# Mus musculus Retinoic acid receptor RXR-alpha (Rxra) [P28700]

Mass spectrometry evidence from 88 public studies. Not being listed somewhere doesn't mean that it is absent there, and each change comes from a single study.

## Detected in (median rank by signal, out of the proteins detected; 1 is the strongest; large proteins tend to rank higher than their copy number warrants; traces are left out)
Hepa 1-6 cells  rank 2200 of 7800 (1 study)
MIN6 cells  rank 2600 of 8300 (1 study)
small intestine epithelium  rank 2600 of 4900 (1 study)
BV-2 cells  rank 3500 of 8100 (1 study)
splenic red pulp macrophages  rank 3300 of 6400 (1 study)
pancreatic islets  rank 3800 of 8500 (2 studies, 2300 to 5300)
liver  rank 3200 of 6000 (39 studies, middle half 2700 to 3800)
liver endothelial cells  rank 2700 of 4100 (1 study)
paw skin  rank 3700 of 6900 (2 studies, 3500 to 3900)
CD8+ T cells  rank 3800 of 7300 (2 studies, 3200 to 4500)
thymus  rank 4100 of 8000 (1 study)
tenocytes  rank 3700 of 6200 (1 study)
fibroblasts  rank 4200 of 7900 (1 study)
embryonic fibroblasts  rank 4400 of 8000 (4 studies, 4000 to 4900)
spleen  rank 4500 of 8100 (4 studies, 3800 to 5200)
colon  rank 4900 of 9400 (2 studies, 4600 to 5300)
embryonic stem cells  rank 4000 of 6000 (2 studies, 3700 to 4200)
NIH-3T3 cells  rank 4200 of 6800 (1 study)
microglia  rank 4400 of 7200 (4 studies, 2700 to 4500)
hepatocytes  rank 3800 of 5500 (2 studies, 2200 to 5400)
bone marrow inflammatory monocytes  rank 4300 of 6700 (1 study)
kidney  rank 4800 of 8200 (3 studies, 4300 to 4900)
peritoneal macrophages  rank 4300 of 6800 (1 study)
ileum  rank 4100 of 6100 (1 study)
cultured microglia  rank 4500 of 7000 (1 study)
lung  rank 5200 of 8800 (2 studies, 4100 to 6200)
colon epithelial cells  rank 4600 of 6800 (1 study)
Th2 cells  rank 4900 of 7100 (1 study)
brain  rank 6000 of 11000 (1 study)
spinal cord macrophages  rank 5400 of 8400 (1 study)
testis  rank 6000 of 8900 (2 studies, 5000 to 6900)
subcutaneous adipose tissue  rank 6000 of 8700 (1 study)
glomeruli  rank 6400 of 9700 (1 study)
visceral adipose tissue  rank 6100 of 8700 (1 study)

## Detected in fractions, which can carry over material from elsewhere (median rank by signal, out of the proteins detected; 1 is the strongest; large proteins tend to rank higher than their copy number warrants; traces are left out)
liver, pericentric heterochromatin  rank 500 of 2100 (1 study)
liver, nuclear extract  rank 1600 of 6500 (1 study)

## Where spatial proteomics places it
nucleus  liver

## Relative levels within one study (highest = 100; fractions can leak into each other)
microglia 100, BV-2 cells 59, cultured microglia 22
liver 100, kidney 73, brain 43
paw skin 100, sciatic nerve 33, dorsal root ganglion 16

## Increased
anti-IgM (40 h) vs naive, in B cells purified from lymph nodes of adult C57BL/6 mice: 1.9-fold (n=3)
anti-IgM + anti-CD40 (40 h) vs naive, in B cells purified from lymph nodes of adult C57BL/6 mice: 1.9-fold (n=3)
LPS plus dexamethasone vs LPS alone (24 h), in bone marrow-derived macrophages differentiated in vitro with M-CSF from C57BL/6J mice: 1.9-fold (n=4)
T-cadherin siRNA vs control siRNA, in C2C12 mouse myotubes: 1.7-fold (n=4)
CD3/CD28 activation for 24 h vs non-stimulated, empty vector, in primary CD4+ T cells from mice transduced with an empty vector: quantified only in Control 24 h (n=4)
CD3/CD28 activation for 48 h vs non-stimulated, empty vector, in primary CD4+ T cells from mice transduced with an empty vector: quantified only in Control 48 h (n=4)
Foxn1 overexpression vs GFP control, both in normoxia, in cultured mouse keratinocytes co-cultured with dermal fibroblasts: 2.1-fold
Foxn1 overexpression vs GFP control, both in hypoxia, in cultured mouse keratinocytes co-cultured with dermal fibroblasts: 2.9-fold

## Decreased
4 weeks vs 1 week of age, in brain of C57BL/6J mice: 1.9-fold (n=9)
Lrrc58 siRNA B vs scramble siRNA, in primary hepatocytes isolated from mouse liver, cultured: 1.6-fold (n=5)
4 weeks vs 1 week of age, in kidney of C57BL/6J mice: 1.6-fold (n=10)
hepatocyte Tsc1 knockout with RagA GTP vs wild type, in livers of adult female mice after 24 h fasting: 1.4-fold (n=4)
liver-specific Lonp1 knockout vs wild type, in liver of mice: 1.6-fold (n=3)
hepatocyte-specific Atg7 knockout vs control, in cytoplasmic fraction of livers from 3-month-old C57BL/6 mice: 3.4-fold
hepatocyte Atg7 knockout with p62 S351A vs control, in cytoplasmic fraction of livers from 3-month-old C57BL/6 mice: 3.4-fold
imiquimod with vehicle gel vs vehicle gel only, in back skin of adult mice: 1.7-fold (n=6)
zygotene vs leptotene spermatocytes, in sorted male germ cells from mouse testis: quantified only in Leptotene (n=3)

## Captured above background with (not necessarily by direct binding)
biotin-labelled p300 proximity pull-down vs no-biotin control, in streptavidin pull-downs from mouse embryonic stem cells expressing a p300 proximity-labelling fusion: quantified only in Plus biotin (n=6)
biotin-labelled p300 proximity pull-down vs no-biotin control, in streptavidin pull-downs from mouse gastruloids expressing a p300 proximity-labelling fusion: quantified only in Plus biotin (n=3)
BMAL1 pull-down vs control IgG, in anti-BMAL1, anti-CLOCK and control IgG chromatin pull-downs from crosslinked nuclear extracts of kidney of adult C57BL/6N mice: quantified only in Kidney BMAL1 (n=4)
GR ChIP vs IgG ChIP, low-fat diet, in anti-GR chromatin pull-downs from liver of mice on a low-fat diet vs anti-IgG chromatin pull-downs from liver of mice on a low-fat diet: quantified only in LF GR (n=3)
PROX1 pull-down vs control IgG, in anti-PROX1 and control IgG chromatin pull-downs from crosslinked nuclear extracts of liver of adult C57BL/6N mice: 5.4-fold (n=4)

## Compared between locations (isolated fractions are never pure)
kidney vs brain, in Mus musculus: 1.7-fold higher (n=2)
kidney vs liver, ZT4, in Mus musculus nuclear extract: 2.8-fold lower (n=3)
kidney vs liver, ZT7, in Mus musculus nuclear extract: 3.7-fold lower (n=3)
kidney vs liver, ZT10, in Mus musculus nuclear extract: 1.8-fold lower (n=3)
liver vs brain, in Mus musculus: 2.3-fold higher (n=2)
lung vs liver, ZT7, in Mus musculus nuclear extract: 5.2-fold lower (n=3)
lung vs liver, ZT10, in Mus musculus nuclear extract: 3.4-fold lower (n=3)

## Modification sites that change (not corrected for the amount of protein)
S22 phosphorylation (P28700): insulin stimulation vs no insulin, both untreated, in 3T3-L1 adipocytes differentiated in culture from fibroblasts: 2.2-fold higher (n=4)
S22 phosphorylation (P28700): insulin (100 nM, 10 min) vs no insulin, in control cells, in mouse 3T3-L1 adipocytes differentiated in culture: 2-fold higher (n=6)
S22 phosphorylation (P28700): insulin (100 nM, 10 min) vs no insulin, in dexamethasone-treated cells, in mouse 3T3-L1 adipocytes differentiated in culture: 2-fold higher (n=4)
S22 phosphorylation (P28700): insulin (100 nM, 10 min) vs no insulin, in TNF-treated cells, in mouse 3T3-L1 adipocytes differentiated in culture: 2.1-fold higher (n=4)
S22 phosphorylation (P28700): chronic insulin vs untreated, both insulin-stimulated, in mouse 3T3-L1 adipocytes differentiated in culture: 2.3-fold lower (n=4)
S22 phosphorylation (P28700): TNF vs untreated, both insulin-stimulated, in mouse 3T3-L1 adipocytes differentiated in culture: 1.6-fold lower (n=4)
S22 phosphorylation (P28700): HBSS starvation (1 h) vs fed DMEM, in ULK1-re-expressing cells, in ULK1/ULK2 double knockout mouse embryonic fibroblasts: 1.8-fold lower (n=5)